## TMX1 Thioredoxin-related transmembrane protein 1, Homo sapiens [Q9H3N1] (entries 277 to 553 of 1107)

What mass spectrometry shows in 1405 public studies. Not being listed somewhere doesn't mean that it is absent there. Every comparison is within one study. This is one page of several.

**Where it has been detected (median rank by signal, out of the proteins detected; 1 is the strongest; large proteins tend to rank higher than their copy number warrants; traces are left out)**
pancreatic stellate cells	rank 800 of 4200 (1 study)
induced hepatocytes	rank 950 of 5900 (1 study)
SKOV3-IP1 cells	rank 990 of 6300 (1 study)
SUM159PT cells	rank 930 of 5600 (5 studies, 500 to 1200)
ovarian tumor	rank 1100 of 7300 (3 studies, 920 to 1400)
endothelial colony forming cells	rank 1100 of 8300 (1 study)
intestinal organoid monolayers (Homo sapiens with microbial community)	rank 990 of 6300 (1 study)
honeycomb cyst airway	rank 740 of 3500 (1 study)
infected red blood cells (Plasmodium falciparum with Homo sapiens)	rank 550 of 1900 (1 study)
CCRF-CEM cells	rank 760 of 3600 (1 study)
epidermal keratinocytes	rank 740 of 3400 (2 studies, 700 to 770)
glioblastoma	rank 760 of 3600 (7 studies, 340 to 2400)
PL-21 cells	rank 960 of 5700 (1 study)
medulloblastoma	rank 1100 of 7700 (2 studies, 940 to 1300)
MOLT-16 cells	rank 730 of 3400 (1 study)
NCH82 cells	rank 650 of 2600 (1 study)
hepatic stellate cells	rank 1000 of 6400 (1 study)
maternal-fetal contact region	rank 440 of 1200 (1 study)
HK-2 cells (Homo sapiens with Severe acute respiratory syndrome coronavirus 2)	rank 840 of 4300 (1 study)
BT-549 cells	rank 1100 of 7000 (3 studies, 560 to 1300)
jejunal mucosa	rank 1000 of 6400 (1 study)
esophagus	rank 870 of 4600 (4 studies, 350 to 1600)
U2OS cells	rank 890 of 4800 (20 studies, middle half 500 to 1200)
podocytes	rank 670 of 2700 (2 studies, 650 to 680)
Burkitt lymphoma tumor	rank 900 of 4900 (1 study)
cerebral organoids	rank 960 of 5400 (9 studies, middle half 850 to 1300)
Expi293F cells	rank 760 of 3400 (1 study)
C3A cells	rank 760 of 3400 (1 study)
A549 cells (Homo sapiens with Influenza B virus)	rank 950 of 5300 (1 study)
BeWo b30 cells	rank 830 of 4000 (1 study)
hCMEC/D3 cells	rank 970 of 5500 (2 studies, 540 to 1400)
A375 cells	rank 1000 of 5900 (14 studies, middle half 920 to 1500)
U-87 MG cells	rank 940 of 5200 (4 studies, 600 to 1300)
UT-7 cells	rank 1000 of 5900 (1 study)
H460 cells	rank 910 of 4800 (2 studies, 700 to 1100)
SW1990 cells	rank 1100 of 7000 (1 study)
bone marrow plasma cells	rank 920 of 4900 (2 studies, 620 to 1200)
OCI-AML3 cells	rank 870 of 4300 (3 studies, 390 to 1100)
A549-ACE2 cells (Homo sapiens with Severe acute respiratory syndrome coronavirus 2)	rank 1000 of 5700 (3 studies, 770 to 1300)
olfactory mucosa	rank 760 of 3300 (1 study)
Huh7 xenograft tumor (Homo sapiens with Mus musculus)	rank 880 of 4400 (1 study)
MUTZ-3 cells	rank 850 of 4200 (1 study)
Huh1 cells	rank 1000 of 5900 (2 studies, 670 to 1400)
MDA-MB-231 cells	rank 890 of 4500 (33 studies, middle half 610 to 1000)
epithelium overlying fibroblastic foci	rank 660 of 2500 (1 study)
carotid artery	rank 620 of 2200 (1 study)
ALL-SIL cells	rank 760 of 3300 (1 study)
gingival crevicular fluid (Homo sapiens with microbial community)	rank 660 of 2500 (1 study)
HUVEC	rank 1100 of 6300 (6 studies, 640 to 1500)
transplanted colon organoids	rank 910 of 4700 (1 study)
umbilical vein endothelial cells	rank 980 of 5400 (5 studies, 710 to 1000)
WI-38 cells	rank 670 of 2500 (1 study)
testis	rank 830 of 3900 (2 studies, 630 to 1000)
adrenal gland	rank 1100 of 6300 (3 studies, 600 to 1600)
olfactory bulb	rank 780 of 3300 (1 study)
SW1463 cells	rank 1200 of 8600 (1 study)
red blood cells	rank 350 of 690 (2 studies, 340 to 370)
limbal epithelial stem cells	rank 860 of 4100 (1 study)
bone marrow mesenchymal stromal cells	rank 940 of 4800 (2 studies, 840 to 1000)
pleura	rank 1000 of 5500 (1 study)
HBLAK cells	rank 660 of 2400 (1 study)
small airway	rank 690 of 2600 (1 study)
T2 cells	rank 930 of 4700 (1 study)
MEL202 R625G-DEG cells	rank 1200 of 7900 (1 study)
MCF10A cells	rank 1000 of 5600 (9 studies, middle half 590 to 1100)
brain endothelial cells	rank 1300 of 8500 (1 study)
CD34+ hematopoietic stem/progenitor cells	rank 1100 of 7000 (1 study)
bile duct	rank 940 of 4600 (1 study)
T47D cells	rank 850 of 3800 (7 studies, 660 to 1500)
iPSC-derived midbrain dopaminergic neurons	rank 1100 of 6800 (2 studies, 660 to 1600)
SK-N-BE(2) cells (Homo sapiens with Human alphaherpesvirus 3)	rank 1000 of 5600 (1 study)
NCI-H1568 cells	rank 1200 of 7200 (1 study)
A549-ACE2 cells	rank 1100 of 5700 (3 studies, 660 to 1300)
HUVEC-CS cells	rank 1100 of 5900 (1 study)
THP-1 cells (Homo sapiens with Semliki Forest virus)	rank 980 of 4900 (1 study)
PNT1A cells	rank 1000 of 5300 (1 study)
MIA PaCa-2 cells	rank 1000 of 5200 (12 studies, middle half 810 to 1200)
ES-2 cells	rank 980 of 4800 (1 study)
iPSC-derived neural cells	rank 1300 of 8300 (1 study)
SIG-M5 cells	rank 1100 of 5800 (1 study)
HCC1937 cells	rank 900 of 4100 (1 study)
bronchial epithelial cells	rank 850 of 3700 (3 studies, 710 to 2300)
OE19 cells	rank 800 of 3200 (1 study)
LN-229 cells	rank 760 of 2900 (1 study)
synovial fibroblasts	rank 900 of 4100 (2 studies, 770 to 1000)
IMR-32 cells	rank 800 of 3200 (1 study)
epidermis	rank 730 of 2600 (1 study)
THP-1 macrophages	rank 980 of 4800 (9 studies, middle half 760 to 1000)
thoracic aorta	rank 1200 of 6800 (1 study)
aortic endothelial cells	rank 1100 of 6100 (2 studies, 900 to 1300)
neuroblastoma cells	rank 880 of 3800 (1 study)
bladder cancer cell lines	rank 990 of 4900 (1 study)
triple-negative breast cancer cells	rank 680 of 2300 (1 study)
anterior lens capsule	rank 1100 of 5500 (1 study)
osteoblasts	rank 1200 of 7100 (1 study)
THP-1 macrophages (Homo sapiens with Vaccinia virus)	rank 1200 of 7200 (1 study)
NIH:OVCAR-3 cells	rank 1000 of 4900 (1 study)
thyroid gland	rank 910 of 4000 (3 studies, 850 to 1700)
HPAF-II cells	rank 750 of 2700 (3 studies, 210 to 880)
liver endothelial cells	rank 1300 of 8400 (1 study)
induced neurons	rank 1100 of 5900 (5 studies, 340 to 1900)
blood platelets	rank 740 of 2600 (4 studies, 530 to 1400)
HEL92.1.7 cells	rank 1100 of 5800 (1 study)
GP2d cells	rank 1100 of 6200 (1 study)
HCT116 cells	rank 1100 of 5300 (33 studies, middle half 780 to 1200)
kidney tubular epithelial cells	rank 1400 of 9200 (1 study)
skull	rank 950 of 4200 (2 studies, 530 to 1400)
SH-SY5Y cells	rank 1200 of 7300 (14 studies, middle half 800 to 1900)
PC-3 and PC-3M cells	rank 750 of 2600 (1 study)
OV81.2 cells	rank 1200 of 7200 (1 study)
BxPC-3 cells	rank 850 of 3300 (3 studies, 740 to 860)
adipocytes	rank 900 of 3700 (2 studies, 800 to 1000)
trophoblast stem cells	rank 1100 of 5200 (2 studies, 720 to 1400)
P12-ICHIKAWA cells	rank 850 of 3300 (1 study)
colorectal tumor	rank 1100 of 5100 (4 studies, 730 to 1200)
T-ALL cells	rank 1000 of 4800 (2 studies, 630 to 1400)
1BR3-hTERT cells	rank 1300 of 7400 (1 study)
neural stem cell spheroids	rank 760 of 2600 (1 study)
LP-1 cells	rank 1300 of 8100 (1 study)
HSB-2 cells	rank 860 of 3300 (1 study)
iPSC-derived neuronal cells	rank 1300 of 7600 (1 study)
colorectal cancer organoids	rank 1000 of 4600 (4 studies, 580 to 1500)
B-ALL cells	rank 630 of 1800 (1 study)
head and neck squamous cell carcinoma tumor	rank 1400 of 9200 (1 study)
SW48 cells	rank 860 of 3400 (1 study)
iPSC-derived podocytes	rank 870 of 3400 (1 study)
K562 cells	rank 1200 of 6000 (22 studies, middle half 1000 to 1700)
lung tumor	rank 1000 of 4700 (5 studies, 420 to 1600)
MelJuSo cells	rank 1100 of 5000 (2 studies, 930 to 1200)
SK-HEP-1 cells	rank 900 of 3600 (1 study)
HPB-ALL cells	rank 860 of 3200 (1 study)
tumor-associated macrophages	rank 1000 of 4700 (2 studies)
H4 neuroglioma cells	rank 880 of 3500 (1 study)
HFF-1 cells	rank 1000 of 4700 (4 studies, 600 to 1400)
SEM cells	rank 1400 of 8100 (1 study)
ovarian carcinoma	rank 1000 of 4400 (1 study)
UM-UC-3 cells	rank 970 of 4100 (2 studies)
bone marrow mesenchymal stem cells	rank 960 of 4000 (3 studies, 360 to 1700)
IMR-90 cells	rank 1300 of 7500 (1 study)
urothelial tumoroids	rank 940 of 3800 (1 study)
Capan-2 cells	rank 750 of 2400 (3 studies, 690 to 1100)
Caco-2 cells	rank 1000 of 4500 (5 studies, 540 to 1200)
lung endothelial cells	rank 1400 of 8500 (1 study)
stem cell-derived cerebral organoids	rank 1100 of 5600 (1 study)
iPS cells	rank 880 of 3400 (5 studies, 460 to 1300)
monocyte-derived dendritic cells	rank 700 of 2100 (1 study)
BT-474 cells	rank 1300 of 7700 (2 studies, 610 to 2100)
naive B cells	rank 880 of 3300 (2 studies, 520 to 1200)
PL45 cells	rank 770 of 2500 (1 study)
keratinocytes	rank 980 of 4100 (6 studies, 410 to 2200)
blood outgrowth endothelial cells	rank 1400 of 8300 (1 study)
CD8+ T cell clones	rank 820 of 2800 (1 study)
CD8+ T cells	rank 790 of 2600 (3 studies, 560 to 1100)
acute myeloid leukemia cells	rank 1000 of 4300 (1 study)
myotubes	rank 780 of 2500 (3 studies, 690 to 960)
GAMG cells	rank 1300 of 7000 (2 studies, 1000 to 1500)
CHLA-266 cells	rank 810 of 2700 (1 study)
urothelial tumor cells	rank 940 of 3700 (1 study)
iPSC-derived myoblasts	rank 1200 of 5700 (1 study)
spleen	rank 880 of 3200 (1 study)
HD-MB03 cells	rank 1000 of 4300 (2 studies, 970 to 1100)
kidney endothelial cells	rank 1400 of 8500 (1 study)
low-grade serous ovarian carcinoma cell lines	rank 1100 of 5500 (1 study)
cardiac endothelial cells	rank 1400 of 8400 (1 study)
prostate	rank 1100 of 4700 (2 studies, 870 to 1300)
H1944 cells	rank 810 of 2700 (1 study)
dermal lymphatic endothelial cells	rank 1100 of 4600 (1 study)
skin organoid epidermis	rank 1300 of 7100 (1 study)
MDA-MB-435 cells	rank 710 of 2000 (1 study)
cortical plate	rank 800 of 2600 (1 study)
D283 Med cells	rank 1600 of 9600 (1 study)
RS4;11 cells	rank 1200 of 5800 (1 study)
HMC3 cells	rank 1400 of 8100 (2 studies, 300 to 2600)
skin tumor	rank 1300 of 6500 (1 study)
451Lu cells	rank 1000 of 4000 (1 study)
brown adipocytes	rank 880 of 3100 (1 study)
primary hepatocytes	rank 1100 of 4900 (3 studies, 300 to 1400)
22Rv1 cells	rank 1100 of 5100 (9 studies, middle half 980 to 1300)
colon organoids	rank 1200 of 5400 (2 studies, 770 to 1600)
activated CD4+ T cells	rank 940 of 3400 (1 study)
CFPAC-1 cells	rank 750 of 2200 (2 studies, 570 to 920)
MCF7 and T47D cells	rank 1400 of 7400 (1 study)
BJ fibroblasts	rank 800 of 2500 (1 study)
high-grade glioma	rank 950 of 3500 (2 studies)
rectal cancer	rank 1000 of 4000 (1 study)
dermal microvascular endothelial cells	rank 1300 of 6700 (2 studies, 730 to 1900)
germinal vesicle oocytes	rank 1300 of 6000 (1 study)
MO3.13 cells	rank 700 of 1800 (4 studies, 520 to 1300)
OE33 cells	rank 1100 of 4600 (2 studies, 1000 to 1200)
COR-L24 cells	rank 1500 of 8500 (1 study)
RT-112 cells	rank 840 of 2600 (1 study)
alveoli	rank 620 of 1400 (1 study)
Caki-2 cells	rank 950 of 3300 (1 study)
KBM-7 cells	rank 1500 of 7500 (1 study)
SNU-387 cells	rank 1300 of 6300 (2 studies, 740 to 1900)
internal thoracic artery endothelial cells	rank 920 of 3000 (1 study)
breast tumor	rank 1100 of 4100 (7 studies, 480 to 1500)
H4 cells	rank 1200 of 5100 (1 study)
HGEK-16 gingival keratinocytes (Homo sapiens with Aggregatibacter aphrophilus)	rank 970 of 3300 (1 study)
oral squamous cell carcinoma tissue	rank 690 of 1700 (1 study)
H1975 cells	rank 930 of 3000 (1 study)
lung alveoli	rank 700 of 1700 (1 study)
RERF-LC-KJ cells	rank 970 of 3300 (1 study)
HaCaT cells (Homo sapiens with Human alphaherpesvirus 1)	rank 1300 of 5800 (1 study)
KGN cells	rank 1100 of 4100 (3 studies, 920 to 1200)
CaOV3 cells	rank 1200 of 5000 (1 study)
QH cells	rank 1000 of 3500 (1 study)
Ramos cells	rank 1200 of 4500 (5 studies, 660 to 1600)
DKFZ-BT40 cells	rank 1300 of 5600 (1 study)
NALM-6 cells	rank 1600 of 8100 (1 study)
induced regulatory T cells	rank 1000 of 3500 (1 study)
U937 cells	rank 1300 of 5400 (6 studies, 580 to 1600)
coronary artery smooth muscle cells	rank 1000 of 3600 (2 studies, 960 to 1100)
KARPAS-45 cells	rank 1000 of 3400 (1 study)
HGEK-16 gingival keratinocytes (Homo sapiens with Aggregatibacter actinomycetemcomitans)	rank 1000 of 3300 (1 study)
U1 cells (Homo sapiens with Human immunodeficiency virus 1)	rank 1400 of 6400 (1 study)
regulatory T cells	rank 970 of 3100 (1 study)
cytotrophoblast progenitor cells	rank 940 of 2900 (1 study)
pancreatic neuroendocrine neoplasm	rank 1500 of 7000 (1 study)
iPSC-derived neural stem cells (Homo sapiens with Zika virus)	rank 680 of 1500 (1 study)
iPSC-derived endothelial cells	rank 1400 of 6700 (1 study)
sputum	rank 830 of 2200 (2 studies, 710 to 940)
skin fibroblasts	rank 1100 of 4100 (9 studies, middle half 890 to 1200)
thymus	rank 980 of 3100 (1 study)
UMRC-2 cells	rank 870 of 2400 (1 study)
skull bone marrow	rank 1200 of 4300 (1 study)
HCT-15 cells	rank 1400 of 5900 (2 studies, 1000 to 1700)
small intestine epithelium	rank 530 of 890 (1 study)
bone marrow stromal cells	rank 940 of 2800 (2 studies, 840 to 1000)
SW1710 cells	rank 900 of 2500 (1 study)
fibroblastic foci	rank 800 of 2000 (2 studies, 780 to 810)
iPSC-derived neural stem cells (Homo sapiens with Dengue virus)	rank 690 of 1500 (1 study)
CD3+ T cells	rank 990 of 3100 (1 study)
cancer-associated fibroblasts	rank 1500 of 6700 (2 studies, 1300 to 1600)
HGEK-16 gingival keratinocytes	rank 1000 of 3100 (1 study)
A549 cells (Homo sapiens with Human adenovirus C serotype 5)	rank 1300 of 5600 (1 study)
bone marrow stromal stem cells	rank 1100 of 3700 (1 study)
epithelial cells	rank 960 of 2900 (1 study)
placental villi	rank 1000 of 3200 (1 study)
MDA-MB-468 cells	rank 1300 of 5600 (5 studies, 1200 to 1900)
ARPE-19 cells	rank 1500 of 6600 (2 studies, 1200 to 1700)
coronary artery endothelial cells	rank 1100 of 3900 (2 studies, 970 to 1300)
bronchoalveolar lavage fluid	rank 1200 of 4600 (1 study)
AMO-1 cells	rank 1100 of 3900 (2 studies, 1100 to 1200)
naive T cells	rank 1300 of 5400 (1 study)
pancreatic islets	rank 1200 of 4700 (3 studies, 640 to 1600)
iPSC-derived cardioids	rank 1200 of 4600 (1 study)
A549 cells (Homo sapiens with Simian adenovirus Y25 with Severe acute respiratory syndrome coronavirus 2)	rank 1500 of 6400 (1 study)
cortical organoids	rank 1300 of 4800 (5 studies, 630 to 1800)
AsPC-1 cells	rank 1200 of 4000 (3 studies, 980 to 1800)
ACHN cells	rank 1100 of 3400 (1 study)
LS174T cells	rank 1300 of 4700 (2 studies, 1000 to 1500)
pancreatic tumor	rank 1300 of 5100 (4 studies, 1100 to 2000)
OCI-AML5 cells	rank 1400 of 5900 (1 study)
H292 cells	rank 750 of 1700 (1 study)
OPM-2 cells	rank 1700 of 8100 (1 study)
OKF6/TERT1 cells	rank 1200 of 4100 (1 study)
diffuse intrinsic pontine glioma cells	rank 950 of 2600 (1 study)
HepAD38 cells	rank 1200 of 4400 (1 study)
A549 cells (Homo sapiens with Severe acute respiratory syndrome coronavirus 2)	rank 1200 of 4100 (4 studies, 970 to 1700)
blastocyst	rank 1400 of 5800 (1 study)
iPSC-derived cortical neurons	rank 1400 of 5500 (2 studies, 850 to 1900)
SeAx cells	rank 1100 of 3500 (1 study)
lymphoblastoid cells	rank 1100 of 3600 (2 studies, 930 to 1300)
lung	rank 1100 of 3200 (10 studies, middle half 870 to 1500)
mesangial cells	rank 1600 of 6800 (1 study)
RPMI-8226 cells	rank 1500 of 6200 (2 studies, 1000 to 1900)
gastric tumor tissue immune cells	rank 760 of 1600 (1 study)
breast	rank 1400 of 5900 (3 studies, 960 to 1900)
iPSC-derived neural stem cells	rank 730 of 1500 (1 study)
cardiac fibroblasts	rank 1200 of 3900 (1 study)
NCI-H1650 cells	rank 1100 of 3300 (1 study)
Hs 766T cells	rank 990 of 2700 (1 study)
Huh-7 Lunet cells	rank 980 of 2700 (1 study)
SKM-1 cells	rank 1500 of 6000 (1 study)
pancreatic β-like cell spheroids	rank 920 of 2400 (1 study)
EBC-1 cells	rank 1300 of 5000 (2 studies, 1200 to 1500)